**TRAES_3BF139100030CFD_c1 Uridine 5'-monophosphate synthase, Triticum aestivum [W5CPX1]**

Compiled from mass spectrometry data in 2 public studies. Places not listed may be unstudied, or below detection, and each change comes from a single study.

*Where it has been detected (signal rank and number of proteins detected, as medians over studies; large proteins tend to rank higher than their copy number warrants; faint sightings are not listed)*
* root | no. 670 of 6100 (1 study)
* leaf | no. 2800 of 4100 (1 study)

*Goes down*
* drought (20% PEG-6000, 8 days) vs control — leaves of hydroponically grown wheat seedlings (cultivar Leningradskaya 6) — 1.4x (n=3)